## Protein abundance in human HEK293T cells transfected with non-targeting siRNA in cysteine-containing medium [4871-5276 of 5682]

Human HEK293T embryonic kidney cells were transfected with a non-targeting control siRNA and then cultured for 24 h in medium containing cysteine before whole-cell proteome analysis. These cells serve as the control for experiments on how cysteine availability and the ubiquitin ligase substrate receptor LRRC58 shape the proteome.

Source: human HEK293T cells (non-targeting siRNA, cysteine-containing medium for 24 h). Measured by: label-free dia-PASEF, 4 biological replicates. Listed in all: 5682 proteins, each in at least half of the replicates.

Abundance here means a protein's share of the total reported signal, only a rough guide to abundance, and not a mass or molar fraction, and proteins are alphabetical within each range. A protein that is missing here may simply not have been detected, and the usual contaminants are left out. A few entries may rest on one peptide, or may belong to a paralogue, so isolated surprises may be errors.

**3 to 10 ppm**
Gene	Accession	Description
AACS	Q86V21	Acetoacetyl-CoA synthetase
ABCC1	P33527	Multidrug resistance-associated protein 1
ACADSB	P45954	Short/branched chain specific acyl-CoA dehydrogenase, mitochondrial
ACBD5	Q5T8D3	Acyl-CoA-binding domain-containing protein 5
ACOT1/ACOT2	Q86TX2	Acyl-coenzyme A thioesterase 1
ACTMAP	Q5BKX5	Actin maturation protease
ACTR1B	P42025	Beta-centractin
ACY1	Q03154	Aminoacylase-1
ADAM17	P78536	Disintegrin and metalloproteinase domain-containing protein 17
AGAP3	Q96P47	Arf-GAP with GTPase, ANK repeat and PH domain-containing protein 3
AKAP5	P24588	A-kinase anchor protein 5
ALKBH4	Q9NXW9	Alpha-ketoglutarate-dependent dioxygenase alkB homolog 4
ALKBH8	Q96BT7	tRNA (carboxymethyluridine(34)-5-O)-methyltransferase ALKBH8
AMFR	Q9UKV5	E3 ubiquitin-protein ligase AMFR
AMOTL2	Q9Y2J4	Angiomotin-like protein 2
ANAPC4	Q9UJX5	Anaphase-promoting complex subunit 4
ANKRD26	Q9UPS8	Ankyrin repeat domain-containing protein 26
ANKRD50	Q9ULJ7	Ankyrin repeat domain-containing protein 50
AP1AR	Q63HQ0	AP-1 complex-associated regulatory protein
AP3M1	Q9Y2T2	AP-3 complex subunit mu-1
APAF1	O14727	Apoptotic protease-activating factor 1
ARAP1	Q96P48	Arf-GAP with Rho-GAP domain, ANK repeat and PH domain-containing protein 1
ARMC8	Q8IUR7	Armadillo repeat-containing protein 8
ARRB2	P32121	Beta-arrestin-2
ASPM	Q8IZT6	Abnormal spindle-like microcephaly-associated protein
ATG12	O94817	Ubiquitin-like protein ATG12
ATM	Q13315	Serine-protein kinase ATM
ATP11C	Q8NB49	Phospholipid-transporting ATPase IG
ATP2B4	P23634	Plasma membrane calcium-transporting ATPase 4
ATP6V0A2	Q9Y487	V-type proton ATPase 116 kDa subunit a 2
ATP6V1G2	O95670	V-type proton ATPase subunit G 2
AUTS2	Q8WXX7	Autism susceptibility gene 2 protein
AVL9	Q8NBF6	Late secretory pathway protein AVL9 homolog
B3GLCT	Q6Y288	Beta-1,3-glucosyltransferase
BAHD1	Q8TBE0	Bromo adjacent homology domain-containing 1 protein
BAZ2A	Q9UIF9	Bromodomain adjacent to zinc finger domain protein 2A
BCAM	P50895	Basal cell adhesion molecule
BDP1	A6H8Y1	Transcription factor TFIIIB component B'' homolog
BIRC2	Q13490	Baculoviral IAP repeat-containing protein 2
BLTP3A	Q6BDS2	Bridge-like lipid transfer protein family member 3A
BNIP3L	O60238	BCL2/adenovirus E1B 19 kDa protein-interacting protein 3-like
BPGM	P07738	Bisphosphoglycerate mutase
C17orf75	Q9HAS0	Protein Njmu-R1
C19orf47	Q8N9M1	Uncharacterized protein C19orf47
CALY	Q9NYX4	Neuron-specific vesicular protein calcyon
CAMLG	P49069	Guided entry of tail-anchored proteins factor CAMLG
CASK	O14936	Peripheral plasma membrane protein CASK
CASP8AP2	Q9UKL3	CASP8-associated protein 2
CCNT2	O60583	Cyclin-T2
CDC16	Q13042	Cell division cycle protein 16 homolog
CDNF	Q49AH0	Cerebral dopamine neurotrophic factor
CENPQ	Q7L2Z9	Centromere protein Q
CEP164	Q9UPV0	Centrosomal protein of 164 kDa
CEP295	Q9C0D2	Centrosomal protein of 295 kDa
CEP83	Q9Y592	Centrosomal protein of 83 kDa
CFAP418	Q96NL8	Cilia- and flagella-associated protein 418
CFAP91	Q7Z4T9	Cilia- and flagella-associated protein 91
CHD6	Q8TD26	Chromodomain-helicase-DNA-binding protein 6
CHUK	O15111	Inhibitor of nuclear factor kappa-B kinase subunit alpha
CIAO2A	Q9H5X1	Cytosolic iron-sulfur assembly component 2A
CIT	O14578	Citron Rho-interacting kinase
CLCN3	P51790	H(+)/Cl(-) exchange transporter 3
CLEC16A	Q2KHT3	Protein CLEC16A
CLIP2	Q9UDT6	CAP-Gly domain-containing linker protein 2
CNOT7	Q9UIV1	CCR4-NOT transcription complex subunit 7
CNTROB	Q8N137	Centrobin
COG1	Q8WTW3	Conserved oligomeric Golgi complex subunit 1
COG6	Q9Y2V7	Conserved oligomeric Golgi complex subunit 6
COMMD10	Q9Y6G5	COMM domain-containing protein 10
COMMD2	Q86X83	COMM domain-containing protein 2
CORO1A	P31146	Coronin-1A
COX6A1	P12074	Cytochrome c oxidase subunit 6A1, mitochondrial
CPAP	Q9HC77	Centrosomal P4.1-associated protein
CRACR2A	Q9BSW2	EF-hand calcium-binding domain-containing protein 4B
CTBS	Q01459	Di-N-acetylchitobiase
CTSV	O60911	Cathepsin L2
DAB2IP	Q5VWQ8	Disabled homolog 2-interacting protein
DAP3	P51398	Small ribosomal subunit protein mS29
DCAF13	Q9NV06	DDB1- and CUL4-associated factor 13
DDX59	Q5T1V6	Probable ATP-dependent RNA helicase DDX59
DEF6	Q9H4E7	Differentially expressed in FDCP 6 homolog
DHX57	Q6P158	Putative ATP-dependent RNA helicase DHX57
DIMT1	Q9UNQ2	Dimethyladenosine transferase
DMTN	Q08495	Dematin
DNAAF10	Q96MX6	Dynein axonemal assembly factor 10
DPF1	Q92782	Zinc finger protein neuro-d4
DSCC1	Q9BVC3	Sister chromatid cohesion protein DCC1
DUSP12	Q9UNI6	Dual specificity protein phosphatase 12
DVL3	Q92997	Segment polarity protein dishevelled homolog DVL-3
DYNLL2	Q96FJ2	Dynein light chain 2, cytoplasmic
E2F8	A0AVK6	Transcription factor E2F8
EBP	Q15125	3-beta-hydroxysteroid-Delta(8),Delta(7)-isomerase
ECT2	Q9H8V3	Protein ECT2
EDRF1	Q3B7T1	Erythroid differentiation-related factor 1
EIF2AK4	Q9P2K8	eIF-2-alpha kinase GCN2
EIF2B3	Q9NR50	Translation initiation factor eIF2B subunit gamma
EIF4E2	O60573	Eukaryotic translation initiation factor 4E type 2
ELF4	Q99607	ETS-related transcription factor Elf-4
ELP4	Q96EB1	Elongator complex protein 4
ELP5	Q8TE02	Elongator complex protein 5
EMC4	Q5J8M3	ER membrane protein complex subunit 4
EMC7	Q9NPA0	Endoplasmic reticulum membrane protein complex subunit 7
EML2	O95834	Echinoderm microtubule-associated protein-like 2
ENPP1	P22413	Ectonucleotide pyrophosphatase/phosphodiesterase family member 1
ERCC2	P18074	General transcription and DNA repair factor IIH helicase subunit XPD
ERI3	O43414	ERI1 exoribonuclease 3
ESCO1	Q5FWF5	N-acetyltransferase ESCO1
ETAA1	Q9NY74	Ewing's tumor-associated antigen 1
EVL	Q9UI08	Ena/VASP-like protein
EXOC2	Q96KP1	Exocyst complex component 2
EXOC3	O60645	Exocyst complex component 3
EZH2	Q15910	Histone-lysine N-methyltransferase EZH2
FAM110B	Q8TC76	Protein FAM110B
FAM241A	Q8N8J7	Uncharacterized protein FAM241A
FAM76A	Q8TAV0	Protein FAM76A
FAM98A	Q8NCA5	Protein FAM98A
FAS	P25445	Tumor necrosis factor receptor superfamily member 6
FBLN1	P23142	Fibulin-1
FBXO5	Q9UKT4	F-box only protein 5
FCHO2	Q0JRZ9	F-BAR domain only protein 2
FDFT1	P37268	Squalene synthase
FGD1	P98174	FYVE, RhoGEF and PH domain-containing protein 1
FMC1	Q96HJ9	Protein FMC1 homolog
FNTB	P49356	Protein farnesyltransferase subunit beta
FOXP2	O15409	Forkhead box protein P2
FUCA1	P04066	Tissue alpha-L-fucosidase
FUT11	Q495W5	GDP-fucose protein O-fucosyltransferase 4
GALT	P07902	Galactose-1-phosphate uridylyltransferase
GCDH	Q92947	Glutaryl-CoA dehydrogenase, mitochondrial
GGA2	Q9UJY4	ADP-ribosylation factor-binding protein GGA2
GGNBP2	Q9H3C7	Gametogenetin-binding protein 2
GJA1	P17302	Gap junction alpha-1 protein
GLRX2	Q9NS18	Glutaredoxin-2, mitochondrial
GNA13	Q14344	Guanine nucleotide-binding protein subunit alpha-13
GNB4	Q9HAV0	Guanine nucleotide-binding protein subunit beta-4
GOLT1B	Q9Y3E0	Vesicle transport protein GOT1B
GUSB	P08236	Beta-glucuronidase
HASPIN	Q8TF76	Serine/threonine-protein kinase haspin
HDAC5	Q9UQL6	Histone deacetylase 5
HDHD5	Q9BXW7	Haloacid dehalogenase-like hydrolase domain-containing 5
HEMK2	Q9Y5N5	Methyltransferase HEMK2
HIBCH	Q6NVY1	3-hydroxyisobutyryl-CoA hydrolase, mitochondrial
HIP1R	O75146	Huntingtin-interacting protein 1-related protein
HOXA11	P31270	Homeobox protein Hox-A11
HOXA13	P31271	Homeobox protein Hox-A13
HOXB13	Q92826	Homeobox protein Hox-B13
HRAS	P01112	GTPase HRas
HSPA12A	O43301	Heat shock 70 kDa protein 12A
HTATIP2	Q9BUP3	Protein HTATIP2
HYLS1	Q96M11	Centriolar and ciliogenesis-associated protein HYLS1
IAH1	Q2TAA2	Isoamyl acetate-hydrolyzing esterase 1 homolog
ICE2	Q659A1	Little elongation complex subunit 2
IFRD1	O00458	Interferon-related developmental regulator 1
IGSF8	Q969P0	Immunoglobulin superfamily member 8
IL17RA	Q96F46	Interleukin-17 receptor A
ILVBL	A1L0T0	2-hydroxyacyl-CoA lyase 2
IMP3	Q9NV31	U3 small nucleolar ribonucleoprotein protein IMP3
IMP4	Q96G21	U3 small nucleolar ribonucleoprotein protein IMP4
INPP5F	Q9Y2H2	Phosphatidylinositide phosphatase SAC2
INPP5J	Q15735	Phosphatidylinositol 4,5-bisphosphate 5-phosphatase A
INTS14	Q96SY0	Integrator complex subunit 14
INTS4	Q96HW7	Integrator complex subunit 4
IRF3	Q14653	Interferon regulatory factor 3
ITCH	Q96J02	E3 ubiquitin-protein ligase Itchy homolog
ITGA1	P56199	Integrin alpha-1
ITPKC	Q96DU7	Inositol-trisphosphate 3-kinase C
JADE1	Q6IE81	Protein Jade-1
JADE3	Q92613	Protein Jade-3
KANSL1	Q7Z3B3	KAT8 regulatory NSL complex subunit 1
KAT2A	Q92830	Histone acetyltransferase KAT2A
KDM8	Q8N371	Bifunctional peptidase and arginyl-hydroxylase JMJD5
KIAA0586	Q9BVV6	Protein TALPID3
KIAA1217	Q5T5P2	Sickle tail protein homolog
KIF13A	Q9H1H9	Kinesin-like protein KIF13A
KIF1A	Q12756	Kinesin-like protein KIF1A
KIF5C	O60282	Kinesin heavy chain isoform 5C
KIZ	Q2M2Z5	Centrosomal protein kizuna
KLF5	Q13887	Krueppel-like factor 5
KLHL9/KLHL13	Q9P2J3	Kelch-like protein 9
LAGE3	Q14657	EKC/KEOPS complex subunit LAGE3
LCORL	Q8N3X6	Ligand-dependent nuclear receptor corepressor-like protein
LGALS3	P17931	Galectin-3
LIAT1	Q6ZQX7	Protein LIAT1
LIN7A	O14910	Protein lin-7 homolog A
LRRC1	Q9BTT6	Leucine-rich repeat-containing protein 1
MAD2L1BP	Q15013	MAD2L1-binding protein
MAF	O75444	Transcription factor Maf
MAP2K6	P52564	Dual specificity mitogen-activated protein kinase kinase 6
MCAT	Q8IVS2	Malonyl-CoA-acyl carrier protein transacylase, mitochondrial
MCL1	Q07820	Induced myeloid leukemia cell differentiation protein Mcl-1
MCM3AP	O60318	Germinal-center associated nuclear protein
MCM9	Q9NXL9	DNA helicase MCM9
MED12	Q93074	Mediator of RNA polymerase II transcription subunit 12
MED13	Q9UHV7	Mediator of RNA polymerase II transcription subunit 13
MED6	O75586	Mediator of RNA polymerase II transcription subunit 6
MEF2A	Q02078	Myocyte-specific enhancer factor 2A
MEMO1	Q9Y316	Protein MEMO1
METTL26	Q96S19	Methyltransferase-like 26
METTL2A	Q96IZ6	tRNA N(3)-cytidine methyltransferase METTL2A
MEX3A	A1L020	RNA-binding protein MEX3A
MGME1	Q9BQP7	Mitochondrial genome maintenance exonuclease 1
MGRN1	O60291	E3 ubiquitin-protein ligase MGRN1
MLF1	P58340	Myeloid leukemia factor 1
MNX1	P50219	Motor neuron and pancreas homeobox protein 1
MON2	Q7Z3U7	Protein MON2 homolog
MORF4L1	Q9UBU8	Mortality factor 4-like protein 1
MOV10	Q9HCE1	Helicase MOV-10
MOXD1	Q6UVY6	DBH-like monooxygenase protein 1
MPDU1	O75352	Mannose-P-dolichol utilization defect 1 protein
MPG	P29372	DNA-3-methyladenine glycosylase
MRFAP1L2	B2RBV5	MORF4 family associated protein 1 like 2
MRPL13	Q9BYD1	Large ribosomal subunit protein uL13m
MSANTD2	Q6P1R3	Myb/SANT-like DNA-binding domain-containing protein 2
MT-CO2	P00403	Cytochrome c oxidase subunit 2
MTCH2	Q9Y6C9	Mitochondrial carrier homolog 2
MTCL1	Q9Y4B5	Microtubule cross-linking factor 1
MTFR2	Q6P444	Mitochondrial fission regulator 2
MTMR14	Q8NCE2	Phosphatidylinositol-3,5-bisphosphate 3-phosphatase MTMR14
MTR	Q99707	Methionine synthase
MYO1D	O94832	Unconventional myosin-Id
N4BP2L2	Q92802	NEDD4-binding protein 2-like 2
NACAD	O15069	NAC-alpha domain-containing protein 1
NAGLU	P54802	Alpha-N-acetylglucosaminidase
NDUFB4	O95168	NADH dehydrogenase [ubiquinone] 1 beta subcomplex subunit 4
NDUFB9	Q9Y6M9	NADH dehydrogenase [ubiquinone] 1 beta subcomplex subunit 9
NDUFS7	O75251	NADH dehydrogenase [ubiquinone] iron-sulfur protein 7, mitochondrial
NEK4	P51957	Serine/threonine-protein kinase Nek4
NEK7	Q8TDX7	Serine/threonine-protein kinase Nek7
NEMP1	O14524	Nuclear envelope integral membrane protein 1
NFKB2	Q00653	Nuclear factor NF-kappa-B p100 subunit
NFRKB	Q6P4R8	Nuclear factor related to kappa-B-binding protein
NIBAN2	Q96TA1	Protein Niban 2
NKX2-5	P52952	Homeobox protein Nkx-2.5
NOL4L	Q96MY1	Nucleolar protein 4-like
NQO2	P16083	Ribosyldihydronicotinamide dehydrogenase [quinone]
NR2C2	P49116	Nuclear receptor subfamily 2 group C member 2
NRDE2	Q9H7Z3	Nuclear exosome regulator NRDE2
NUMBL	Q9Y6R0	Numb-like protein
NUP188	Q5SRE5	Nucleoporin NUP188
OPA1	O60313	Dynamin-like GTPase OPA1, mitochondrial
ORC4	O43929	Origin recognition complex subunit 4
PALB2	Q86YC2	Partner and localizer of BRCA2
PAN3	Q58A45	PAN2-PAN3 deadenylation complex subunit PAN3
PANK2	Q9BZ23	Pantothenate kinase 2, mitochondrial
PATZ1	Q9HBE1	POZ-, AT hook-, and zinc finger-containing protein 1
PBRM1	Q86U86	Protein polybromo-1
PCID2	Q5JVF3	PCI domain-containing protein 2
PCYOX1L	Q8NBM8	Prenylcysteine oxidase 1-like
PDIA5	Q14554	Protein disulfide-isomerase A5
PHF12	Q96QT6	PHD finger protein 12
PIAS1	O75925	E3 SUMO-protein ligase PIAS1
PIKFYVE	Q9Y2I7	1-phosphatidylinositol 3-phosphate 5-kinase
PIP4K2A	P48426	Phosphatidylinositol 5-phosphate 4-kinase type-2 alpha
PLA2G4A	P47712	Cytosolic phospholipase A2
PLPP6	Q8IY26	Polyisoprenoid diphosphate/phosphate phosphohydrolase PLPP6
POGK	Q9P215	Pogo transposable element with KRAB domain
POLDIP2	Q9Y2S7	Polymerase delta-interacting protein 2
PON2	Q15165	Serum paraoxonase/arylesterase 2
PPM1D	O15297	Protein phosphatase 1D
PPP1R12B	O60237	Protein phosphatase 1 regulatory subunit 12B
PPP1R13B	Q96KQ4	Apoptosis-stimulating of p53 protein 1
PPP1R21	Q6ZMI0	Protein phosphatase 1 regulatory subunit 21
PPTC7	Q8NI37	Protein phosphatase PTC7 homolog
PRDM16	Q9HAZ2	Histone-lysine N-methyltransferase PRDM16
PRDM2	Q13029	PR domain zinc finger protein 2
PRKAA1	Q13131	5'-AMP-activated protein kinase catalytic subunit alpha-1
PRKACB	P22694	cAMP-dependent protein kinase catalytic subunit beta
PRKCD	Q05655	Protein kinase C delta type
PRTFDC1	Q9NRG1	Phosphoribosyltransferase domain-containing protein 1
PSEN1	P49768	Presenilin-1
PSEN2	P49810	Presenilin-2
PSMG4	Q5JS54	Proteasome assembly chaperone 4
PTBP2	Q9UKA9	Polypyrimidine tract-binding protein 2
PTP4A1	Q93096	Protein tyrosine phosphatase type IVA 1
PTPN23	Q9H3S7	Tyrosine-protein phosphatase non-receptor type 23
PTRH2	Q9Y3E5	Peptidyl-tRNA hydrolase 2, mitochondrial
PTS	Q03393	6-pyruvoyl tetrahydrobiopterin synthase
PVALB	P20472	Parvalbumin alpha
PXK	Q7Z7A4	PX domain-containing protein kinase-like protein
QSOX2	Q6ZRP7	Sulfhydryl oxidase 2
QTRT2	Q9H974	Queuine tRNA-ribosyltransferase accessory subunit 2
RALB	P11234	Ras-related protein Ral-B
RALGAPB	Q86X10	Ral GTPase-activating protein subunit beta
RAPGEF1	Q13905	Rap guanine nucleotide exchange factor 1
RASSF7	Q02833	Ras association domain-containing protein 7
RBM20	Q5T481	RNA-binding protein 20
RBM48	Q5RL73	RNA-binding protein 48
RBPJ	Q06330	Recombining binding protein suppressor of hairless
RDH11	Q8TC12	Retinol dehydrogenase 11
REST	Q13127	RE1-silencing transcription factor
RFXANK	O14593	DNA-binding protein RFXANK
RIPK1	Q13546	Receptor-interacting serine/threonine-protein kinase 1
RITA1	Q96K30	RBPJ-interacting and tubulin-associated protein 1
RLIM	Q9NVW2	E3 ubiquitin-protein ligase RLIM
RNF10	Q8N5U6	E3 ubiquitin-protein ligase RNF10
ROBO3	Q96MS0	Roundabout homolog 3
RPIA	P49247	Ribose-5-phosphate isomerase
RPS6KA1	Q15418	Ribosomal protein S6 kinase alpha-1
RRAGA/RRAGB	Q7L523	Ras-related GTP-binding protein A
RRM2B	Q7LG56	Ribonucleoside-diphosphate reductase subunit M2 B
RUFY3	Q7L099	Protein RUFY3
SAMD13	Q5VXD3	Sterile alpha motif domain-containing protein 13
SAMM50	Q9Y512	Sorting and assembly machinery component 50 homolog
SARS2	Q9NP81	Serine--tRNA ligase, mitochondrial
SCARF2	Q96GP6	Scavenger receptor class F member 2
SCD	O00767	Stearoyl-CoA desaturase
SCO1	O75880	Protein SCO1 homolog, mitochondrial
SCYL3	Q8IZE3	Protein-associating with the carboxyl-terminal domain of ezrin
SDCCAG8	Q86SQ7	Serologically defined colon cancer antigen 8
SDSL	Q96GA7	Serine dehydratase-like
SEC14L2	O76054	SEC14-like protein 2
SENP3	Q9H4L4	Sentrin-specific protease 3
SEPTIN3	Q9UH03	Neuronal-specific septin-3
SFXN2	Q96NB2	Sideroflexin-2
SGSH	P51688	N-sulphoglucosamine sulphohydrolase
SH3RF1	Q7Z6J0	E3 ubiquitin-protein ligase SH3RF1
SHB	Q15464	SH2 domain-containing adapter protein B
SHPK	Q9UHJ6	Sedoheptulokinase
SIPA1L1	O43166	Signal-induced proliferation-associated 1-like protein 1
SIPA1L2	Q9P2F8	Signal-induced proliferation-associated 1-like protein 2
SLC35B2	Q8TB61	Adenosine 3'-phospho 5'-phosphosulfate transporter 1
SLC5A6	Q9Y289	Sodium-dependent multivitamin transporter
SLC6A8	P48029	Sodium- and chloride-dependent creatine transporter 1
SLX4IP	Q5VYV7	Protein SLX4IP
SMAP1	Q8IYB5	Stromal membrane-associated protein 1
SMARCA1	P28370	SWI/SNF-related matrix-associated actin-dependent regulator of chromatin subfamily A member 1
SMARCB1	Q12824	SWI/SNF-related matrix-associated actin-dependent regulator of chromatin subfamily B member 1
SMARCD2	Q92925	SWI/SNF-related matrix-associated actin-dependent regulator of chromatin subfamily D member 2
SMG1	Q96Q15	Serine/threonine-protein kinase SMG1
SMPDL3B	Q92485	Acid sphingomyelinase-like phosphodiesterase 3b
SNTB2	Q13425	Beta-2-syntrophin
SNX11	Q9Y5W9	Sorting nexin-11
SNX17	Q15036	Sorting nexin-17
SNX7	Q9UNH6	Sorting nexin-7
SOX5	P35711	Transcription factor SOX-5
SPPL2A	Q8TCT8	Signal peptide peptidase-like 2A
SPRYD7	Q5W111	SPRY domain-containing protein 7
SRPRA	P08240	Signal recognition particle receptor subunit alpha
SRR	Q9GZT4	Serine racemase
STIM2	Q9P246	Stromal interaction molecule 2
STMN3	Q9NZ72	Stathmin-3
STX16	O14662	Syntaxin-16
STX17	P56962	Syntaxin-17
STX2	P32856	Syntaxin-2
STX3	Q13277	Syntaxin-3
SUN1	O94901	SUN domain-containing protein 1
SUN2	Q9UH99	SUN domain-containing protein 2
SYNE2	Q8WXH0	Nesprin-2
TAF5	Q15542	Transcription initiation factor TFIID subunit 5
TAF6	P49848	Transcription initiation factor TFIID subunit 6
TARS3	A2RTX5	Threonine--tRNA ligase 2, cytoplasmic
TASP1	Q9H6P5	Threonine aspartase 1
TBC1D24	Q9ULP9	TBC1 domain family member 24
TELO2	Q9Y4R8	Telomere length regulation protein TEL2 homolog
TEX2	Q8IWB9	Testis-expressed protein 2
TFCP2	Q12800	Alpha-globin transcription factor CP2
TGIF2	Q9GZN2	Homeobox protein TGIF2
TGS1	Q96RS0	Trimethylguanosine synthase
TIMMDC1	Q9NPL8	Complex I assembly factor TIMMDC1, mitochondrial
TLE2	Q04725	Transducin-like enhancer protein 2
TM2D3	Q9BRN9	TM2 domain-containing protein 3
TMCO1	Q9UM00	Calcium load-activated calcium channel
TMED1	Q13445	Transmembrane emp24 domain-containing protein 1
TMEM33	P57088	Transmembrane protein 33
TMEM38B	Q9NVV0	Trimeric intracellular cation channel type B
TMEM87A	Q8NBN3	Transmembrane protein 87A
TNRC18	O15417	Trinucleotide repeat-containing gene 18 protein
TOE1	Q96GM8	Target of EGR1 protein 1
TOR1A	O14656	Torsin-1A
TOR2A	Q5JU69	Torsin-2A
TPM2	P07951	Tropomyosin beta chain
TPRN	Q4KMQ1	Taperin
TRNT1	Q96Q11	CCA tRNA nucleotidyltransferase 1, mitochondrial
TROAP	Q12815	Tastin
TSC1	Q92574	Hamartin
TSEN34	Q9BSV6	tRNA-splicing endonuclease subunit Sen34
TXNDC16	Q9P2K2	Thioredoxin domain-containing protein 16
UBE2E1	P51965	Ubiquitin-conjugating enzyme E2 E1
UBE2L6	O14933	Ubiquitin/ISG15-conjugating enzyme E2 L6
UBE4A	Q14139	Ubiquitin conjugation factor E4 A
UBXN6	Q9BZV1	UBX domain-containing protein 6
UCKL1	Q9NWZ5	Uridine-cytidine kinase-like 1
UPF3A	Q9H1J1	Regulator of nonsense transcripts 3A
UTP4	Q969X6	U3 small nucleolar RNA-associated protein 4 homolog
VIPAS39	Q9H9C1	Spermatogenesis-defective protein 39 homolog
VLDLR	P98155	Very low-density lipoprotein receptor
VPS16	Q9H269	Vacuolar protein sorting-associated protein 16 homolog
VPS45	Q9NRW7	Vacuolar protein sorting-associated protein 45
WDFY1	Q8IWB7	WD repeat and FYVE domain-containing protein 1
WDR25	Q64LD2	WD repeat-containing protein 25
WDR41	Q9HAD4	WD repeat-containing protein 41
WDR45B	Q5MNZ6	WD repeat domain phosphoinositide-interacting protein 3
WDR46	O15213	WD repeat-containing protein 46
WDR62	O43379	WD repeat-containing protein 62
WDR73	Q6P4I2	Integrator complex assembly factor WDR73
YEATS4	O95619	YEATS domain-containing protein 4
YIPF2	Q9BWQ6	Protein YIPF2
ZBTB2	Q8N680	Zinc finger and BTB domain-containing protein 2
ZBTB5	O15062	Zinc finger and BTB domain-containing protein 5
ZCCHC24	Q8N2G6	Zinc finger CCHC domain-containing protein 24
ZFYVE27	Q5T4F4	Protrudin
ZMYM1	Q5SVZ6	Zinc finger MYM-type protein 1
ZNF592	Q92610	Zinc finger protein 592
ZNF655	Q8N720	Zinc finger protein 655
ZSCAN18	Q8TBC5	Zinc finger and SCAN domain-containing protein 18
ZXDC	Q2QGD7	Zinc finger protein ZXDC